Title: pdxH (Pyridoxine/pyridoxamine 5'-phosphate oxidase), Escherichia coli [P0AFI7]

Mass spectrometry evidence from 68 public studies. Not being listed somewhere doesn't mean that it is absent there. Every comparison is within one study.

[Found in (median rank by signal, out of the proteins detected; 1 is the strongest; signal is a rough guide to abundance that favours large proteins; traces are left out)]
- cultured cells (Escherichia coli with Eggerthella lenta) | no. 600 of 1300 (1 study)
- cultured cells (Escherichia coli with Piromyces finnis) | no. 710 of 1600 (1 study)
- cultured cells | no. 770 of 1800 (60 studies, middle half 640 to 870)
- cultured cells (Escherichia coli with Escherichia phage hildybeyeler) | no. 910 of 2400 (1 study)
- adhered cells | no. 710 of 1000 (1 study)
- cultured cells (Escherichia coli with Escherichia virus T7) | no. 1400 of 2700 (1 study)
- biofilm | no. 1200 of 2100 (2 studies, 970 to 1500)

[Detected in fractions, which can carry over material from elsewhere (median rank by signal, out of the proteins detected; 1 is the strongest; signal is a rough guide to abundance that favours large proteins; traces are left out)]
- cultured cells, soluble fraction | no. 350 of 2100 (1 study)
- cultured cells, protein aggregates | no. 650 of 2400 (1 study)

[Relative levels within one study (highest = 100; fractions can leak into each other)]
- fractions of cultured cells: membrane vesicles, gradient fraction 2 100, membrane vesicles, gradient fraction 3 75, membrane vesicles, gradient fraction 4 66, membrane vesicles, gradient fraction 10 63, down to membrane vesicles, gradient fraction 8 51

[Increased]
- exponential phase vs lag phase — OOPS interphase (protein-RNA adducts) from UV-cross-linked Escherichia coli K-12 DH5α cells grown in M9LB medium — 1.4× (n=3)
- tusA deletion vs wild type — Escherichia coli BW25113 cells grown anaerobically in LB with nitrate — 1.7× (n=3)

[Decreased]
- L31 deletion vs wild type — Escherichia coli K-12 MG1655 cells — 1.6× (n=3)
- periplasmic hGH production (DsbA signal peptide) vs empty vector — Escherichia coli W3110 Δrha cells carrying a rhamnose-inducible expression vector, grown in LB — quantified only in empty vector (n=3)
- 90 min outgrowth vs stationary phase (0 min) — Escherichia coli K-12 cells growing in LB — 2.1× (n=2)
- K4M* strain vs K4e parental strain, during mevalonate production — engineered formatotrophic Escherichia coli K4 strains carrying the mevalonate pathway plasmid — 2.8× (n=4)

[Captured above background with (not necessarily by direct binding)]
- RpoB-SPA pull-down vs untagged K12 mock pull-down — anti-FLAG pull-downs from Escherichia coli K12 lysate with TEV elution — 3× (n=3, technical repeats)